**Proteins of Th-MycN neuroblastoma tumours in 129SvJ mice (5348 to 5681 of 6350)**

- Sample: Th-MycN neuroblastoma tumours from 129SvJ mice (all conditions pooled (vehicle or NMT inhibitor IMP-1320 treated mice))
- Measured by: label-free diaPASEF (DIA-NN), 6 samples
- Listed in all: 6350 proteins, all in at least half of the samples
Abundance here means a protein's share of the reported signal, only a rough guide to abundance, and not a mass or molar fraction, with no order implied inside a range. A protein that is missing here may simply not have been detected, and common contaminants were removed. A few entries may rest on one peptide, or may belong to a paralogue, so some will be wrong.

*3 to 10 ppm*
Abcb6 (ATP-binding cassette sub-family B member 6) [Q9DC29]; Acap2 (Arf-GAP with coiled-coil, ANK repeat and PH domain-containing protein 2) [Q6ZQK5]; Accs (1-aminocyclopropane-1-carboxylate synthase-like protein 1) [A2AIG8]; Acot1 (Acyl-coenzyme A thioesterase 1) [O55137]; Acsl5 (Long-chain-fatty-acid--CoA ligase 5) [Q8JZR0]; Acsm3 (Acyl-coenzyme A synthetase ACSM3, mitochondrial) [Q3UNX5]; Adgre5 (Adhesion G protein-coupled receptor E5) [Q9Z0M6]; Agpat1 (1-acyl-sn-glycerol-3-phosphate acyltransferase alpha) [O35083]; Agpat5 (1-acyl-sn-glycerol-3-phosphate acyltransferase epsilon) [Q9D1E8]; Aldh3a2 (Aldehyde dehydrogenase family 3 member A2) [P47740]; Amz2 (Archaemetzincin-2) [Q400C8]; Ankh (Mineralization regulator ANKH) [Q9JHZ2]; Ankrd49 (Ankyrin repeat domain-containing protein 49) [Q8VE42]; Ankrd52 (Serine/threonine-protein phosphatase 6 regulatory ankyrin repeat subunit C) [Q8BTI7]; Ap3s1 (AP-3 complex subunit sigma-1) [Q9DCR2]; Aph1a (Gamma-secretase subunit APH-1A) [Q8BVF7]; Appbp2 (Amyloid protein-binding protein 2) [Q9DAX9]; Arhgap21 (Rho GTPase-activating protein 21) [Q6DFV3]; Arl14ep (ARL14 effector protein) [Q8BIX3].
Atf7 (Cyclic AMP-dependent transcription factor ATF-7) [Q8R0S1]; Atg2b (Autophagy-related protein 2 homolog B) [Q80XK6]; Atp6ap1 (V-type proton ATPase subunit S1) [Q9R1Q9]; Babam1 (BRISC and BRCA1-A complex member 1) [Q3UI43]; Bak1 (Bcl-2 homologous antagonist/killer) [O08734]; Bbln (Bublin coiled-coil protein) [P58686]; Bcl2l1 (Bcl-2-like protein 1) [Q64373]; Bcr (Breakpoint cluster region protein) [Q6PAJ1]; Bcs1l (Mitochondrial chaperone BCS1) [Q9CZP5]; Blm (RecQ-like DNA helicase BLM) [O88700]; Bloc1s1 (Biogenesis of lysosome-related organelles complex 1 subunit 1) [O55102]; Brca1 (Breast cancer type 1 susceptibility protein homolog) [P48754]; Castor2 (Cytosolic arginine sensor for mTORC1 subunit 2) [Q8CAB8]; Cbln2 (Cerebellin-2) [Q8BGU2]; Ccdc30 (Coiled-coil domain-containing protein 30) [Q8BVF4]; Ccdc85c (Coiled-coil domain-containing protein 85C) [E9Q6B2]; Ccdc93 (Coiled-coil domain-containing protein 93) [Q7TQK5]; Ccny (Cyclin-Y) [Q8BGU5]; Cd276 (CD276 antigen) [Q8VE98].
Cdc42se2 (CDC42 small effector protein 2) [Q8BGH7]; Cdk12 (Cyclin-dependent kinase 12) [Q14AX6]; Cdk6 (Cyclin-dependent kinase 6) [Q64261]; Cep97 (Centrosomal protein of 97 kDa) [Q9CZ62]; Cers2 (Ceramide synthase 2) [Q924Z4]; Cert1 (Ceramide transfer protein) [Q9EQG9]; Cgref1 (Cell growth regulator with EF hand domain protein 1) [Q8R1U2]; Chtf18 (Chromosome transmission fidelity protein 18 homolog) [Q8BIW9]; Cnbp (CCHC-type zinc finger nucleic acid binding protein) [P53996]; Commd6 (COMM domain-containing protein 6) [Q3V4B5]; Comtd1 (Catechol O-methyltransferase domain-containing protein 1) [Q8BIG7]; Coro2a (Coronin-2A) [Q8C0P5]; Cplx2 (Complexin-2) [P84086]; Creb5 (Cyclic AMP-responsive element-binding protein 5) [Q8K1L0]; Crtac1 (Cartilage acidic protein 1) [Q8R555]; Csnk1g1 (Casein kinase I isoform gamma-1) [Q8BTH8]; Ctrb1 (Chymotrypsinogen B) [Q9CR35]; Ctsg (Cathepsin G) [P28293]; Cyp20a1 (Cytochrome P450 20A1) [Q8BKE6].
Cyth1 (Cytohesin-1) [Q9QX11]; Dab2ip (Disabled homolog 2-interacting protein) [Q3UHC7]; Dcaf15 (DDB1- and CUL4-associated factor 15) [Q6PFH3]; Ddx20 (Probable ATP-dependent RNA helicase DDX20) [Q9JJY4]; Ddx31 (ATP-dependent DNA helicase DDX31) [Q6NZQ2]; Derpc (Decreased expression in renal and prostate cancer protein) [P0CG14]; Diaph1 (Protein diaphanous homolog 1) [O08808]; Diras2 (GTP-binding protein Di-Ras2) [Q5PR73]; Dmxl2 (DmX-like protein 2) [Q8BPN8]; Dnajc19 (Mitochondrial import inner membrane translocase subunit TIM14) [Q9CQV7]; Dok1 (Docking protein 1) [P97465]; Dph6 (Diphthine--ammonia ligase) [Q9CQ28]; Dpm3 (Dolichol-phosphate mannosyltransferase subunit 3) [Q9D1Q4]; Dtna (Dystrobrevin alpha) [Q9D2N4]; Dus2 (tRNA-dihydrouridine(20) synthase [NAD(P)+]-like) [Q9D7B1]; Dusp23 (Dual specificity protein phosphatase 23) [Q6NT99]; E2f3 (Transcription factor E2F3) [O35261]; Elmo1 (Engulfment and cell motility protein 1) [Q8BPU7]; Elmo2 (Engulfment and cell motility protein 2) [Q8BHL5].
Emc7 (Endoplasmic reticulum membrane protein complex subunit 7) [Q9EP72]; Eml3 (Echinoderm microtubule-associated protein-like 3) [Q8VC03]; Eml5 (Echinoderm microtubule-associated protein-like 5) [Q8BQM8]; Entpd5 (Ectonucleoside triphosphate diphosphohydrolase 5) [Q9WUZ9]; Erg28 (Ergosterol biosynthetic protein 28 homolog) [Q9ERY9]; F5 (Coagulation factor V) [O88783]; Fam114a1 (Protein Noxp20) [Q9D281]; Fam177a1 (Protein FAM177A1) [Q8BR63]; Fbxo21 (F-box only protein 21) [Q8VDH1]; Fbxo42 (F-box only protein 42) [Q6PDJ6]; Fbxo7 (F-box only protein 7) [Q3U7U3]; Fcho2 (F-BAR domain only protein 2) [Q3UQN2]; Fez1 (Fasciculation and elongation protein zeta-1) [Q8K0X8]; Fgf13 (Fibroblast growth factor 13) [P70377]; Flywch1 (FLYWCH-type zinc finger-containing protein 1) [Q8CI03]; Fsaf1 (40S small subunit processome assembly factor 1) [Q8CIL4]; Fxyd1 (Phospholemman) [Q9Z239]; Gabpb2 (GA-binding protein subunit beta-2) [P81069]; Galnt2 (Polypeptide N-acetylgalactosaminyltransferase 2) [Q6PB93].
Gcc1 (GRIP and coiled-coil domain-containing protein 1) [Q9D4H2]; Gfm2 (Ribosome-releasing factor 2, mitochondrial) [Q8R2Q4]; Ggps1 (Geranylgeranyl pyrophosphate synthase) [Q9WTN0]; Gid4 (Glucose-induced degradation protein 4 homolog) [Q9CPY6]; Gimap4 (GTPase IMAP family member 4) [Q99JY3]; Gorab (RAB6-interacting golgin) [Q8BRM2]; Gpaa1 (GPI-anchor transamidase component GPAA1) [Q9WTK3]; Gprasp1 (G-protein coupled receptor-associated sorting protein 1) [Q5U4C1]; Gps2 (G protein pathway suppressor 2) [Q921N8]; Grk6 (G protein-coupled receptor kinase 6) [O70293]; Gskip (GSK3B-interacting protein) [Q8BGR8]; Gstcd (Glutathione S-transferase C-terminal domain-containing protein) [Q5RL51]; Gtf3a (Transcription factor IIIA) [Q8VHT7]; Gtf3c2 (General transcription factor 3C polypeptide 2) [Q8BL74]; Hapln4 (Hyaluronan and proteoglycan link protein 4) [Q80WM4]; Hdac8 (Histone deacetylase 8) [Q8VH37]; Hmgcr (3-hydroxy-3-methylglutaryl-coenzyme A reductase) [Q01237]; Hsd17b11 (Estradiol 17-beta-dehydrogenase 11) [Q9EQ06]; Hsd17b7 (3-keto-steroid reductase/17-beta-hydroxysteroid dehydrogenase 7) [O88736].
Htt (Huntingtin) [P42859]; Hyal2 (Hyaluronidase-2) [O35632]; Hykk (Hydroxylysine kinase) [Q5U5V2]; Iap (IgE-binding protein) [P03975]; Icam2 (Intercellular adhesion molecule 2) [P35330]; Ift27 (Intraflagellar transport protein 27 homolog) [Q9D0P8]; Ift74 (Intraflagellar transport protein 74 homolog) [Q8BKE9]; Igfbp3 (Insulin-like growth factor-binding protein 3) [P47878]; Il18 (Interleukin-18) [P70380]; Inpp5f (Phosphatidylinositide phosphatase SAC2) [Q8CDA1]; Itgb5 (Integrin beta-5) [O70309]; Itih5 (Inter-alpha-trypsin inhibitor heavy chain H5) [Q8BJD1]; Jmjd1c (Probable JmjC domain-containing histone demethylation protein 2C) [Q69ZK6]; Kdm2a (Lysine-specific demethylase 2A) [P59997]; Kdm3a (Lysine-specific demethylase 3A) [Q6PCM1]; Kdm4a (Lysine-specific demethylase 4A) [Q8BW72]; Khdc4 (KH homology domain-containing protein 4) [Q3TCX3]; Kiaa1549 (UPF0606 protein KIAA1549) [Q68FD9]; Kiaa1671 (Uncharacterized protein KIAA1671) [Q8BRV5].
Kif23 (Kinesin-like protein KIF23) [E9Q5G3]; Klc4 (Kinesin light chain 4) [Q9DBS5]; Klhl42 (Kelch-like protein 42) [Q8BFQ9]; Kmt2c (Histone-lysine N-methyltransferase 2C) [Q8BRH4]; Kmt2d (Histone-lysine N-methyltransferase 2D) [Q6PDK2]; Krt7 (Keratin, type II cytoskeletal 7) [Q9DCV7]; L3mbtl3 (Lethal(3)malignant brain tumor-like protein 3) [Q8BLB7]; Leng1 (Leukocyte receptor cluster member 1 homolog) [Q9DB98]; Lhpp (Phospholysine phosphohistidine inorganic pyrophosphate phosphatase) [Q9D7I5]; Lin28b (Protein lin-28 homolog B) [Q45KJ6]; Lin54 (Protein lin-54 homolog) [Q571G4]; Lrrc25 (Leucine-rich repeat-containing protein 25) [Q8K1T1]; Lrrc8d (Volume-regulated anion channel subunit LRRC8D) [Q8BGR2]; Lrsam1 (E3 ubiquitin-protein ligase LRSAM1) [Q80ZI6]; Ltn1 (E3 ubiquitin-protein ligase listerin) [Q6A009]; Lyz1 (Lysozyme C-1) [P17897]; Magi2 (Membrane-associated guanylate kinase, WW and PDZ domain-containing protein 2) [Q9WVQ1]; Man1b1 (Endoplasmic reticulum mannosyl-oligosaccharide 1,2-alpha-mannosidase) [A2AJ15]; Maob (Amine oxidase [flavin-containing] B) [Q8BW75].
Map2k3 (Dual specificity mitogen-activated protein kinase kinase 3) [O09110]; Map3k2 (Mitogen-activated protein kinase kinase kinase 2) [Q61083]; Mcee (Methylmalonyl-CoA epimerase, mitochondrial) [Q9D1I5]; Med10 (Mediator of RNA polymerase II transcription subunit 10) [Q9CXU0]; Med23 (Mediator of RNA polymerase II transcription subunit 23) [Q80YQ2]; Med27 (Mediator of RNA polymerase II transcription subunit 27) [Q9DB40]; Med4 (Mediator of RNA polymerase II transcription subunit 4) [Q9CQA5]; Mettl9 (Protein-L-histidine N-pros-methyltransferase) [Q9EPL4]; Mex3c (RNA-binding E3 ubiquitin-protein ligase MEX3C) [Q05A36]; Mga (MAX gene-associated protein) [A2AWL7]; Mgme1 (Mitochondrial genome maintenance exonuclease 1) [Q9CXC3]; Mgst1 (Microsomal glutathione S-transferase 1) [Q91VS7]; Mknk1 (MAP kinase-interacting serine/threonine-protein kinase 1) [O08605]; Mmtag2 (Multiple myeloma tumor-associated protein 2 homolog) [Q99LX5]; Mon2 (Protein MON2 homolog) [Q80TL7]; Mrnip (MRN complex-interacting protein) [Q9D1F5]; Mrps12 (Small ribosomal subunit protein uS12m) [O35680]; Mrtfa (Myocardin-related transcription factor A) [Q8K4J6]; Mthfd2l (Bifunctional methylenetetrahydrofolate dehydrogenase/cyclohydrolase 2, mitochondrial) [D3YZG8].
Mthfr (Methylenetetrahydrofolate reductase (NADPH)) [Q9WU20]; Mthfsd (Methenyltetrahydrofolate synthase domain-containing protein) [Q3URQ7]; Mtmr12 (Myotubularin-related protein 12) [Q80TA6]; Mtmr14 (Phosphatidylinositol-3,5-bisphosphate 3-phosphatase MTMR14) [Q8VEL2]; Mtmr4 (Phosphatidylinositol-3,5-bisphosphate 3-phosphatase MTMR4) [Q91XS1]; Mto1 (5-taurinomethyluridine-[tRNA] synthase subunit MTO1, mitochondrial) [Q923Z3]; Mtor (Serine/threonine-protein kinase mTOR) [Q9JLN9]; Mtss1 (Protein MTSS 1) [Q8R1S4]; Mzt1 (Mitotic-spindle organizing protein 1) [Q8BUR9]; Naa16 (N-alpha-acetyltransferase 16, NatA auxiliary subunit) [Q9DBB4]; Naalad2 (N-acetylated-alpha-linked acidic dipeptidase 2) [Q9CZR2]; Ncoa1 (Nuclear receptor coactivator 1) [P70365]; Ncoa3 (Nuclear receptor coactivator 3) [O09000]; Nelfb (Negative elongation factor B) [Q8C4Y3]; Nfia (Nuclear factor 1 A-type) [Q02780]; Nfrkb (Nuclear factor related to kappa-B-binding protein) [Q6PIJ4]; Ngdn (Neuroguidin) [Q9DB96]; Niban1 (Protein Niban 1) [Q3UW53]; Nkiras2 (NF-kappa-B inhibitor-interacting Ras-like protein 2) [Q9CR56].
Nol10 (Nucleolar protein 10) [Q5RJG1]; Nol9 (Polynucleotide 5'-hydroxyl-kinase NOL9) [Q3TZX8]; Nptxr (Neuronal pentraxin receptor) [Q99J85]; Nradd (Death domain-containing membrane protein NRADD) [Q8CJ26]; Nsun5 (28S rRNA (cytosine-C(5))-methyltransferase) [Q8K4F6]; Optn (Optineurin) [Q8K3K8]; Osbpl3 (Oxysterol-binding protein-related protein 3) [Q9DBS9]; P18525 (Ig heavy chain V region 5-84); P2rx4 (P2X purinoceptor 4) [Q9JJX6]; Pagr1a (PAXIP1-associated glutamate-rich protein 1A) [Q99L02]; Pan3 (PAN2-PAN3 deadenylation complex subunit Pan3) [Q640Q5]; Patl1 (Protein PAT1 homolog 1) [Q3TC46]; Paxbp1 (PAX3- and PAX7-binding protein 1) [P58501]; Paxip1 (PAX-interacting protein 1) [Q6NZQ4]; Pcbp4 (Poly(rC)-binding protein 4) [P57724]; Pdcd2l (Programmed cell death protein 2-like) [Q8C5N5]; Pelo (Protein pelota homolog) [Q80X73]; Phyhip (Phytanoyl-CoA hydroxylase-interacting protein) [Q8K0S0]; Phykpl (5-phosphohydroxy-L-lysine phospho-lyase) [Q8R1K4].
Pias2 (E3 SUMO-protein ligase PIAS2) [Q8C5D8]; Pigk (GPI-anchor transamidase) [Q9CXY9]; Pigu (GPI-anchor transamidase component PIGU) [Q8K358]; Pik3c2a (Phosphatidylinositol 4-phosphate 3-kinase C2 domain-containing subunit alpha) [Q61194]; Pm20d2 (Xaa-Arg dipeptidase) [A3KG59]; Polr3d (DNA-directed RNA polymerase III subunit RPC4) [Q91WD1]; Polr3e (DNA-directed RNA polymerase III subunit RPC5) [Q9CZT4]; Pom121 (Nuclear envelope pore membrane protein POM 121) [Q8K3Z9]; Pomgnt2 (Protein O-linked-mannose beta-1,4-N-acetylglucosaminyltransferase 2) [Q8BW41]; Pop5 (Ribonuclease P/MRP protein subunit POP5) [Q9DB28]; Pot1 (Protection of telomeres protein 1) [Q91WC1]; Prg4 (Proteoglycan 4) [Q9JM99]; Prorp (Mitochondrial ribonuclease P catalytic subunit) [Q8JZY4]; Prr33 (Proline-rich protein 33) [Q8C494]; Prune1 (Exopolyphosphatase PRUNE1) [Q8BIW1]; Psmd10 (26S proteasome non-ATPase regulatory subunit 10) [Q9Z2X2]; Ptgis (Prostacyclin synthase) [O35074]; Ptx3 (Pentraxin-related protein PTX3) [P48759]; Pusl1 (tRNA pseudouridine synthase-like 1) [A2ADA5].
Q9CQ90 (Uncharacterized protein C9orf85 homolog); Rab11fip1 (Rab11 family-interacting protein 1) [Q9D620]; Rab11fip5 (Rab11 family-interacting protein 5) [Q8R361]; Rabl3 (Rab-like protein 3) [Q9D4V7]; Rap1gap (Rap1 GTPase-activating protein 1) [A2ALS5]; Rap2c (Ras-related protein Rap-2c) [Q8BU31]; Rbck1 (RanBP-type and C3HC4-type zinc finger-containing protein 1) [Q9WUB0]; Rbm12b1 (RNA-binding protein 12B-A) [Q80YR9]; Rbsn (Rabenosyn-5) [Q80Y56]; Rcbtb1 (RCC1 and BTB domain-containing protein 1) [Q6NXM2]; Recql4 (ATP-dependent DNA helicase Q4) [Q75NR7]; Rflnb (Refilin-B) [Q5SVD0]; Rhag (Ammonium transporter Rh type A) [Q9QUT0]; Rhd (Blood group Rh(D) polypeptide) [Q8CF94]; Rhot2 (Mitochondrial Rho GTPase 2) [Q8JZN7]; Rigi (Antiviral innate immune response receptor RIG-I) [Q6Q899]; Rlim (E3 ubiquitin-protein ligase RLIM) [Q9WTV7]; Rnf187 (E3 ubiquitin-protein ligase RNF187) [Q8BFX1]; Rras2 (Ras-related protein R-Ras2) [P62071].
Rrp1 (Ribosomal RNA processing protein 1 homolog A) [P56183]; Rsrc2 (Arginine/serine-rich coiled-coil protein 2) [A2RTL5]; Rxrb (Retinoic acid receptor RXR-beta) [P28704]; Sac3d1 (SAC3 domain-containing protein 1) [A6H687]; Scgb1a1 (Uteroglobin) [Q06318]; Sec62 (Translocation protein SEC62) [Q8BU14]; Senp3 (Sentrin-specific protease 3) [Q9EP97]; Senp6 (Sentrin-specific protease 6) [Q6P7W0]; Sephs2 (Selenide, water dikinase 2) [P97364]; Serhl (Serine hydrolase-like protein) [Q9EPB5]; Sez6l2 (Seizure 6-like protein 2) [Q4V9Z5]; Sfswap (Splicing factor, suppressor of white-apricot homolog) [Q3USH5]; Shank2 (SH3 and multiple ankyrin repeat domains protein 2) [Q80Z38]; Siglec1 (Sialoadhesin) [Q62230]; Simc1 (SUMO-interacting motif-containing protein 1) [E9Q6E9]; Sipa1l1 (Signal-induced proliferation-associated 1-like protein 1) [Q8C0T5]; Slc16a3 (Monocarboxylate transporter 4) [P57787]; Slc1a4 (Neutral amino acid transporter A) [O35874]; Slc25a17 (Peroxisomal membrane protein PMP34) [O70579].
Slfn5 (Schlafen family member 5) [Q8CBA2]; Smcr8 (Guanine nucleotide exchange protein SMCR8) [Q3UMB5]; Smoc1 (SPARC-related modular calcium-binding protein 1) [Q8BLY1]; Smtn (Smoothelin) [Q921U8]; Snrk (SNF-related serine/threonine-protein kinase) [Q8VDU5]; Snx16 (Sorting nexin-16) [Q8C080]; Sp2 (Transcription factor Sp2) [Q9D2H6]; Spag5 (Sperm-associated antigen 5) [Q7TME2]; Spon1 (Spondin-1) [Q8VCC9]; Sqle (Squalene monooxygenase) [P52019]; Srxn1 (Sulfiredoxin-1) [Q9D975]; Stim1 (Stromal interaction molecule 1) [P70302]; Stx16 (Syntaxin-16) [Q8BVI5]; Sufu (Suppressor of fused homolog) [Q9Z0P7]; Sun2 (SUN domain-containing protein 2) [Q8BJS4]; Susd2 (Sushi domain-containing protein 2) [Q9DBX3]; Sympk (Symplekin) [Q80X82]; Taf10 (Transcription initiation factor TFIID subunit 10) [Q8K0H5]; Tbc1d17 (TBC1 domain family member 17) [Q8BYH7].
Tbc1d24 (TBC1 domain family member 24) [Q3UUG6]; Tbc1d4 (TBC1 domain family member 4) [Q8BYJ6]; Tbc1d5 (TBC1 domain family member 5) [Q80XQ2]; Tbrg4 (FAST kinase domain-containing protein 4) [Q91YM4]; Tcap (Telethonin) [O70548]; Tefm (Transcription elongation factor, mitochondrial) [Q5SSK3]; Timmdc1 (Complex I assembly factor TIMMDC1, mitochondrial) [Q8BUY5]; Tmem126a (Transmembrane protein 126A) [Q9D8Y1]; Tmem176b (Transmembrane protein 176B) [Q9R1Q6]; Tmem87a (Transmembrane protein 87A) [Q8BXN9]; Tmod1 (Tropomodulin-1) [P49813]; Tmx3 (Protein disulfide-isomerase TMX3) [Q8BXZ1]; Tomm6 (Mitochondrial import receptor subunit TOM6 homolog) [Q9CQN3]; Tor2a (Torsin-2A) [Q8R1J9]; Trabd (TraB domain-containing protein) [Q99JY4]; Trim21 (E3 ubiquitin-protein ligase TRIM21) [Q62191]; Trip12 (E3 ubiquitin-protein ligase TRIP12) [G5E870]; Tuba8 (Tubulin alpha-8 chain) [Q9JJZ2]; Tut7 (Terminal uridylyltransferase 7) [Q5BLK4].
Txndc15 (Thioredoxin domain-containing protein 15) [Q6P6J9]; Ube2j2 (Ubiquitin-conjugating enzyme E2 J2) [Q6P073]; Ube2l6 (Ubiquitin/ISG15-conjugating enzyme E2 L6) [Q9QZU9]; Ube2s (Ubiquitin-conjugating enzyme E2 S) [Q921J4]; Ufl1 (E3 UFM1-protein ligase 1) [Q8CCJ3]; Uqcc4 (Ubiquinol-cytochrome c reductase complex assembly factor 4) [Q6RUT7]; Use1 (Vesicle transport protein USE1) [Q9CQ56]; Usp1 (Ubiquitin carboxyl-terminal hydrolase 1) [Q8BJQ2]; Usp42 (Ubiquitin carboxyl-terminal hydrolase 42) [B2RQC2]; Utp6 (U3 small nucleolar RNA-associated protein 6 homolog) [Q8VCY6]; Vac14 (Protein VAC14 homolog) [Q80WQ2]; Vhl (von Hippel-Lindau disease tumor suppressor) [P40338]; Vps26c (Vacuolar protein sorting-associated protein 26C) [O35075]; Vps41 (Vacuolar protein sorting-associated protein 41 homolog) [Q5KU39]; Vrk3 (Serine/threonine-protein kinase VRK3) [Q8K3G5]; Wasf3 (Actin-binding protein WASF3) [Q8VHI6]; Wdr83 (WD repeat domain-containing protein 83) [Q9DAJ4]; Wipi2 (WD repeat domain phosphoinositide-interacting protein 2) [Q80W47]; Yeats2 (YEATS domain-containing protein 2) [Q3TUF7].
Yipf5 (Protein YIPF5) [Q9EQQ2]; Ypel5 (Protein yippee-like 5) [P62700]; Zc3hc1 (Zinc finger C3HC-type protein 1) [Q80YV2]; Zdhhc17 (Palmitoyltransferase ZDHHC17) [Q80TN5]; Zfp646 (Zinc finger protein 646) [Q6NV66]; Zftraf1 (Zinc finger TRAF-type-containing protein 1) [P0DW87]; Znf280d (Zinc finger protein 280D) [Q68FE8]; Znf579 (Zinc finger protein 579) [Q80VM4]; Znf668 (Zinc finger protein 668) [Q8K2R5]; Znhit2 (Zinc finger HIT domain-containing protein 2) [Q9QY66]; Zscan26 (Zinc finger and SCAN domain-containing protein 26) [Q5RJ54].